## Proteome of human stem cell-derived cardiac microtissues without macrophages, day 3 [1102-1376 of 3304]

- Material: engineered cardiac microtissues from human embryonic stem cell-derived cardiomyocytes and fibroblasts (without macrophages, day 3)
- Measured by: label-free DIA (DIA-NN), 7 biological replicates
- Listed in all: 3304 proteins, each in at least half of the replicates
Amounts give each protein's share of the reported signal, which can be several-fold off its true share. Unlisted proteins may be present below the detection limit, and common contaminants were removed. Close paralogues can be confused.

Rank	Gene name	Name	Share (%)
1102	LUC7L2	Putative RNA-binding protein Luc7-like 2	0.013
1103	HARS1	Histidine--tRNA ligase, cytoplasmic	0.013
1104	QARS1	Glutamine--tRNA ligase	0.013
1105	ALDH18A1	Delta-1-pyrroline-5-carboxylate synthase	0.013
1106	FUBP1	Far upstream element-binding protein 1	0.013
1107	TOMM40	Mitochondrial import receptor subunit TOM40 homolog	0.013
1108	ENG	Endoglin	0.013
1109	MACROH2A2	Core histone macro-H2A.2	0.013
1110	SQOR	Sulfide:quinone oxidoreductase, mitochondrial	0.013
1111	PREP	Prolyl endopeptidase	0.013
1112	PSMD8	26S proteasome non-ATPase regulatory subunit 8	0.013
1113	CCAR2	Cell cycle and apoptosis regulator protein 2	0.013
1114	KPNA3	Importin subunit alpha-4	0.013
1115	ATP6V1B2	V-type proton ATPase subunit B, brain isoform	0.013
1116	KLC1	Kinesin light chain 1	0.013
1117	IMPDH2	Inosine-5'-monophosphate dehydrogenase 2	0.013
1118	HDHD5	Haloacid dehalogenase-like hydrolase domain-containing 5	0.013
1119	TMX3	Protein disulfide-isomerase TMX3	0.013
1120	ECPAS	Proteasome adapter and scaffold protein ECM29	0.013
1121	LOXL2	Lysyl oxidase homolog 2	0.013
1122	SRPRB	Signal recognition particle receptor subunit beta	0.013
1123	SPCS3	Signal peptidase complex subunit 3	0.013
1124	DHX15	ATP-dependent RNA helicase DHX15	0.013
1125	MRPS22	Small ribosomal subunit protein mS22	0.013
1126	ACSF2	Medium-chain acyl-CoA ligase ACSF2, mitochondrial	0.013
1127	DAZAP1	DAZ-associated protein 1	0.013
1128	MRPS17	Small ribosomal subunit protein uS17m	0.013
1129	TM9SF4	Transmembrane 9 superfamily member 4	0.013
1130	SIDT2	SID1 transmembrane family member 2	0.013
1131	DEK	Protein DEK	0.013
1132	MRPS23	Small ribosomal subunit protein mS23	0.013
1133	NOP56	Nucleolar protein 56	0.013
1134	VPS4B	Vacuolar protein sorting-associated protein 4B	0.013
1135	CFAP20	Cilia- and flagella-associated protein 20	0.013
1136	CTPS1	CTP synthase 1	0.013
1137	KIF5B	Kinesin-1 heavy chain	0.013
1138	EIF3D	Eukaryotic translation initiation factor 3 subunit D	0.013
1139	NCEH1	Neutral cholesterol ester hydrolase 1	0.013
1140	TST	Thiosulfate sulfurtransferase	0.013
1141	IGF2R	Cation-independent mannose-6-phosphate receptor	0.013
1142	DCXR	L-xylulose reductase	0.013
1143	BAX	Apoptosis regulator BAX	0.013
1144	CPSF7	Cleavage and polyadenylation specificity factor subunit 7	0.013
1145	ESYT2	Extended synaptotagmin-2	0.013
1146	BCL2L2	Bcl-2-like protein 2	0.013
1147	SEC61A1	Protein transport protein Sec61 subunit alpha isoform 1	0.013
1148	PSMA3	Proteasome subunit alpha type-3	0.012
1149	OBSL1	Obscurin-like protein 1	0.012
1150	AP2B1	AP-2 complex subunit beta	0.012
1151	LMNB2	Lamin-B2	0.012
1152	MRPS9	Small ribosomal subunit protein uS9m	0.012
1153	TCIRG1	V-type proton ATPase 116 kDa subunit a 3	0.012
1154	HIBCH	3-hydroxyisobutyryl-CoA hydrolase, mitochondrial	0.012
1155	TGFBI	Transforming growth factor-beta-induced protein ig-h3	0.012
1156	CYFIP1	Cytoplasmic FMR1-interacting protein 1	0.012
1157	SMAD2	Mothers against decapentaplegic homolog 2	0.012
1158	TINAGL1	Tubulointerstitial nephritis antigen-like	0.012
1159	FKBP8	Peptidyl-prolyl cis-trans isomerase FKBP8	0.012
1160	BCKDHA	2-oxoisovalerate dehydrogenase subunit alpha, mitochondrial	0.012
1161	RBPMS	RNA-binding protein with multiple splicing	0.012
1162	PAFAH1B1	Platelet-activating factor acetylhydrolase IB subunit beta	0.012
1163	SUGP2	SURP and G-patch domain-containing protein 2	0.012
1164	SUPT16H	FACT complex subunit SPT16	0.012
1165	GMPS	GMP synthase [glutamine-hydrolyzing]	0.012
1166	OSBPL8	Oxysterol-binding protein-related protein 8	0.012
1167	TMEM33	Transmembrane protein 33	0.012
1168	ADD1	Alpha-adducin	0.012
1169	RAB21	Ras-related protein Rab-21	0.012
1170	AK3	GTP:AMP phosphotransferase AK3, mitochondrial	0.012
1171	U2AF1	Splicing factor U2AF 35 kDa subunit	0.012
1172	PLGRKT	Plasminogen receptor (KT)	0.012
1173	PSMD5	26S proteasome non-ATPase regulatory subunit 5	0.012
1174	CYB5A	Cytochrome b5	0.012
1175	NDUFA2	NADH dehydrogenase [ubiquinone] 1 alpha subcomplex subunit 2	0.012
1176	MMP14	Matrix metalloproteinase-14	0.012
1177	NSFL1C	NSFL1 cofactor p47	0.012
1178	ACAT2	Acetyl-CoA acetyltransferase, cytosolic	0.012
1179	COPZ1	Coatomer subunit zeta-1	0.012
1180	ACADS	Short-chain specific acyl-CoA dehydrogenase, mitochondrial	0.012
1181	MBOAT7	Membrane-bound acylglycerophosphatidylinositol O-acyltransferase MBOAT7	0.012
1182	FARSB	Phenylalanine--tRNA ligase beta subunit	0.012
1183	RDH14	Retinol dehydrogenase 14	0.012
1184	PDK3	[Pyruvate dehydrogenase (acetyl-transferring)] kinase isozyme 3, mitochondrial	0.012
1185	HK2	Hexokinase-2	0.012
1186	QKI	KH domain-containing RNA-binding protein QKI	0.012
1187	PIGK	GPI-anchor transamidase	0.012
1188	CHCHD2P9/CHCHD2	Putative coiled-coil-helix-coiled-coil-helix domain-containing protein CHCHD2P9, mitochondrial	0.012
1189	AHSA1	Activator of 90 kDa heat shock protein ATPase homolog 1	0.012
1190	CDK5	Cyclin-dependent kinase 5	0.012
1191	HM13	Signal peptide peptidase	0.012
1192	NUP93	Nuclear pore complex protein Nup93	0.012
1193	CNN1	Calponin-1	0.012
1194	XPNPEP1	Xaa-Pro aminopeptidase 1	0.012
1195	OXSR1	Serine/threonine-protein kinase OSR1	0.012
1196	STAT3	Signal transducer and activator of transcription 3	0.012
1197	CRYZ	Quinone oxidoreductase	0.012
1198	PACS1	Phosphofurin acidic cluster sorting protein 1	0.012
1199	GPAA1	GPI-anchor transamidase component GPAA1	0.012
1200	BLVRA	Biliverdin reductase A	0.012
1201	NDUFB9	NADH dehydrogenase [ubiquinone] 1 beta subcomplex subunit 9	0.012
1202	DNAJC13	DnaJ homolog subfamily C member 13	0.012
1203	DBI	Acyl-CoA-binding protein	0.012
1204	SERPINE2	Glia-derived nexin	0.012
1205	NCAM1	Neural cell adhesion molecule 1	0.012
1206	NAGK	N-acetyl-D-glucosamine kinase	0.012
1207	LRP1	Prolow-density lipoprotein receptor-related protein 1	0.012
1208	WASHC5	WASH complex subunit 5	0.012
1209	TIPRL	TIP41-like protein	0.012
1210	YBX1	Y-box-binding protein 1	0.012
1211	BCKDHB	2-oxoisovalerate dehydrogenase subunit beta, mitochondrial	0.012
1212	CACYBP	Calcyclin-binding protein	0.012
1213	PNP	Purine nucleoside phosphorylase	0.012
1214	MAP3K20	Mitogen-activated protein kinase kinase kinase 20	0.012
1215	UCHL3	Ubiquitin carboxyl-terminal hydrolase isozyme L3	0.012
1216	PLOD2	Procollagen-lysine,2-oxoglutarate 5-dioxygenase 2	0.012
1217	TMED4	Transmembrane emp24 domain-containing protein 4	0.012
1218	RANBP1	Ran-specific GTPase-activating protein	0.012
1219	NDRG2	Protein NDRG2	0.012
1220	FNTA	Protein farnesyltransferase/geranylgeranyltransferase type-1 subunit alpha	0.012
1221	GSTM3	Glutathione S-transferase Mu 3	0.012
1222	YWHAH	14-3-3 protein eta	0.012
1223	CRABP2	Cellular retinoic acid-binding protein 2	0.012
1224	EEA1	Early endosome antigen 1	0.012
1225	ITGA2	Integrin alpha-2	0.012
1226	FXR1	RNA-binding protein FXR1	0.012
1227	TICAM2/TMED7	TIR domain-containing adapter molecule 2	0.012
1228	MRPL15	Large ribosomal subunit protein uL15m	0.012
1229	MRPL46	Large ribosomal subunit protein mL46	0.012
1230	ACP2	Lysosomal acid phosphatase	0.012
1231	NCDN	Neurochondrin	0.011
1232	SFXN3	Sideroflexin-3	0.011
1233	MAPK1	Mitogen-activated protein kinase 1	0.011
1234	STRAP	Serine-threonine kinase receptor-associated protein	0.011
1235	FAHD1	Oxaloacetate tautomerase FAHD1, mitochondrial	0.011
1236	NT5E	5'-nucleotidase	0.011
1237	TIMP1	Metalloproteinase inhibitor 1	0.011
1238	DHCR24	Delta(24)-sterol reductase	0.011
1239	MRPL58	Large ribosomal subunit protein mL62	0.011
1240	QDPR	Dihydropteridine reductase	0.011
1241	TM9SF2	Transmembrane 9 superfamily member 2	0.011
1242	MRPL19	Large ribosomal subunit protein bL19m	0.011
1243	NAA15	N-alpha-acetyltransferase 15, NatA auxiliary subunit	0.011
1244	GFPT1	Glutamine--fructose-6-phosphate aminotransferase [isomerizing] 1	0.011
1245	SSRP1	FACT complex subunit SSRP1	0.011
1246	CDV3	Protein CDV3 homolog	0.011
1247	CAND2	Cullin-associated NEDD8-dissociated protein 2	0.011
1248	PPIF	Peptidyl-prolyl cis-trans isomerase F, mitochondrial	0.011
1249	GLRX3	Glutaredoxin-3	0.011
1250	PCCB	Propionyl-CoA carboxylase beta chain, mitochondrial	0.011
1251	CACNA2D1	Voltage-dependent calcium channel subunit alpha-2/delta-1	0.011
1252	M6PR	Cation-dependent mannose-6-phosphate receptor	0.011
1253	NTPCR	Cancer-related nucleoside-triphosphatase	0.011
1254	DMD	Dystrophin	0.011
1255	BAG3	BAG family molecular chaperone regulator 3	0.011
1256	MACROD1	ADP-ribose glycohydrolase MACROD1	0.011
1257	ARL1	ADP-ribosylation factor-like protein 1	0.011
1258	COL5A1	Collagen alpha-1(V) chain	0.011
1259	AEBP1	Adipocyte enhancer-binding protein 1	0.011
1260	EIF4G2	Eukaryotic translation initiation factor 4 gamma 2	0.011
1261	TIMP3	Metalloproteinase inhibitor 3	0.011
1262	IGF2BP2	Insulin-like growth factor 2 mRNA-binding protein 2	0.011
1263	GDI1	Rab GDP dissociation inhibitor alpha	0.011
1264	RMDN1	Regulator of microtubule dynamics protein 1	0.011
1265	LRPAP1	Alpha-2-macroglobulin receptor-associated protein	0.011
1266	HNRNPUL1	Heterogeneous nuclear ribonucleoprotein U-like protein 1	0.011
1267	CBR1	Carbonyl reductase [NADPH] 1	0.011
1268	NAP1L4	Nucleosome assembly protein 1-like 4	0.011
1269	MTX2	Metaxin-2	0.011
1270	MT-ATP8	ATP synthase F(0) complex subunit 8	0.011
1271	IGFBP7	Insulin-like growth factor-binding protein 7	0.011
1272	EMD	Emerin	0.011
1273	NT5DC2	5'-nucleotidase domain-containing protein 2	0.011
1274	SORD	Sorbitol dehydrogenase	0.011
1275	STAT1	Signal transducer and activator of transcription 1-alpha/beta	0.011
1276	DARS2	Aspartate--tRNA ligase, mitochondrial	0.011
1277	MAGOH/MAGOHB	Protein mago nashi homolog	0.011
1278	PSMD10	26S proteasome non-ATPase regulatory subunit 10	0.011
1279	PDGFRB	Platelet-derived growth factor receptor beta	0.011
1280	EIF2B3	Translation initiation factor eIF2B subunit gamma	0.011
1281	DBN1	Drebrin	0.011
1282	MAP1LC3B2/MAP1LC3B	Microtubule-associated protein 1 light chain 3 beta 2	0.011
1283	HCCS	Holocytochrome c-type synthase	0.011
1284	DDAH2	Putative hydrolase DDAH2	0.011
1285	FHL1	Four and a half LIM domains protein 1	0.011
1286	GNA11	Guanine nucleotide-binding protein subunit alpha-11	0.011
1287	NUP210	Nuclear pore membrane glycoprotein 210	0.011
1288	RPS29	Small ribosomal subunit protein uS14	0.011
1289	ERO1A	ERO1-like protein alpha	0.011
1290	EPB41L3	Band 4.1-like protein 3	0.011
1291	CPVL	Probable serine carboxypeptidase CPVL	0.011
1292	SAFB	Scaffold attachment factor B1	0.011
1293	GRSF1	G-rich sequence factor 1	0.011
1294	RRBP1	Ribosome-binding protein 1	0.011
1295	ACAD8	Isobutyryl-CoA dehydrogenase, mitochondrial	0.011
1296	TMX4	Thioredoxin-related transmembrane protein 4	0.011
1297	EIF2S1	Eukaryotic translation initiation factor 2 subunit 1	0.011
1298	SPRYD4	SPRY domain-containing protein 4	0.011
1299	NDUFB3	NADH dehydrogenase [ubiquinone] 1 beta subcomplex subunit 3	0.011
1300	ARSA	Arylsulfatase A	0.011
1301	MAPRE1	Microtubule-associated protein RP/EB family member 1	0.011
1302	ABCF1	ATP-binding cassette sub-family F member 1	0.011
1303	FKBP5	Peptidyl-prolyl cis-trans isomerase FKBP5	0.011
1304	EIF3L	Eukaryotic translation initiation factor 3 subunit L	0.011
1305	PRKAR2A	cAMP-dependent protein kinase type II-alpha regulatory subunit	0.011
1306	MANF	Mesencephalic astrocyte-derived neurotrophic factor	0.011
1307	GNPDA1	Glucosamine-6-phosphate deaminase 1	0.011
1308	APEH	Acylamino-acid-releasing enzyme	0.011
1309	ACTR10	Actin-related protein 10	0.011
1310	PTGFRN	Prostaglandin F2 receptor negative regulator	0.011
1311	EIF6	Eukaryotic translation initiation factor 6	0.011
1312	MRPL47	Large ribosomal subunit protein uL29m	0.011
1313	DCTN1	Dynactin subunit 1	0.011
1314	NEK7	Serine/threonine-protein kinase Nek7	0.011
1315	SERBP1	SERPINE1 mRNA-binding protein 1	0.011
1316	BST1	ADP-ribosyl cyclase/cyclic ADP-ribose hydrolase 2	0.011
1317	SUPT5H	Transcription elongation factor SPT5	0.011
1318	DSG2	Desmoglein-2	0.01
1319	DNAJA3	DnaJ homolog subfamily A member 3, mitochondrial	0.01
1320	EMC1	ER membrane protein complex subunit 1	0.01
1321	DNAJC11	DnaJ homolog subfamily C member 11	0.01
1322	RPA1	Replication protein A 70 kDa DNA-binding subunit	0.01
1323	RANGAP1	Ran GTPase-activating protein 1	0.01
1324	NUDT5	ADP-sugar pyrophosphatase	0.01
1325	B2M	Beta-2-microglobulin	0.01
1326	EIF3I	Eukaryotic translation initiation factor 3 subunit I	0.01
1327	PTDSS1	Phosphatidylserine synthase 1	0.01
1328	EIF5	Eukaryotic translation initiation factor 5	0.01
1329	TMED2	Transmembrane emp24 domain-containing protein 2	0.01
1330	MRPL23	Large ribosomal subunit protein uL23m	0.01
1331	EMILIN2	EMILIN-2	0.01
1332	SNU13	NHP2-like protein 1	0.01
1333	MRPS26	Small ribosomal subunit protein mS26	0.01
1334	SERPINB1	Leukocyte elastase inhibitor	0.01
1335	ADK	Adenosine kinase	0.01
1336	GMPPB	Mannose-1-phosphate guanylyltransferase catalytic subunit beta	0.01
1337	MEST	Mesoderm-specific transcript homolog protein	0.01
1338	WDR77	Methylosome protein WDR77	0.01
1339	CSDE1	Cold shock domain-containing protein E1	0.01
1340	SARNP	SAP domain-containing ribonucleoprotein	0.01
1341	HUWE1	E3 ubiquitin-protein ligase HUWE1	0.01
1342	NAE1	NEDD8-activating enzyme E1 regulatory subunit	0.01
1343	PGM5	Phosphoglucomutase-like protein 5	0.01
1344	TMEM41A	Transmembrane protein 41A	0.01
1345	PTPA	Serine/threonine-protein phosphatase 2A activator	0.01
1346	PSMD13	26S proteasome non-ATPase regulatory subunit 13	0.01
1347	MAGT1	Dolichyl-diphosphooligosaccharide--protein glycosyltransferase subunit MAGT1	0.01
1348	GTPBP1	GTP-binding protein 1	0.01
1349	CPT2	Carnitine O-palmitoyltransferase 2, mitochondrial	0.01
1350	TLN2	Talin-2	0.01
1351	ETFDH	Electron transfer flavoprotein-ubiquinone oxidoreductase, mitochondrial	0.01
1352	AGK	Acylglycerol kinase, mitochondrial	0.01
1353	SBF1	Myotubularin-related protein 5	0.01
1354	DYNC1LI1	Cytoplasmic dynein 1 light intermediate chain 1	0.01
1355	AIMP1	Aminoacyl tRNA synthase complex-interacting multifunctional protein 1	0.01
1356	STX7	Syntaxin-7	0.01
1357	PREB	Guanine nucleotide-exchange factor SEC12	0.01
1358	IPO7	Importin-7	0.01
1359	NDUFC2	NADH dehydrogenase [ubiquinone] 1 subunit C2	0.01
1360	ACSL4	Long-chain-fatty-acid--CoA ligase 4	0.01
1361	LAMTOR1	Ragulator complex protein LAMTOR1	0.01
1362	TMX2	Thioredoxin-related transmembrane protein 2	0.01
1363	ACIN1	Apoptotic chromatin condensation inducer in the nucleus	0.01
1364	PLOD3	Multifunctional procollagen lysine hydroxylase and glycosyltransferase LH3	0.01
1365	RCC2	Protein RCC2	0.01
1366	ARPC1B	Actin-related protein 2/3 complex subunit 1B	0.01
1367	TMX1	Thioredoxin-related transmembrane protein 1	0.01
1368	NDUFA11	NADH dehydrogenase [ubiquinone] 1 alpha subcomplex subunit 11	0.01
1369	PGM3	Phosphoacetylglucosamine mutase	0.01
1370	EIF5B	Eukaryotic translation initiation factor 5B	0.01
1371	MPC2	Mitochondrial pyruvate carrier 2	0.01
1372	LMOD1	Leiomodin-1	0.01
1373	ALDH5A1	Succinate-semialdehyde dehydrogenase, mitochondrial	0.01
1374	MYLK3	Myosin light chain kinase 3	0.01
1375	SYNGR2	Synaptogyrin-2	0.01
1376	STK26	Serine/threonine-protein kinase 26	0.01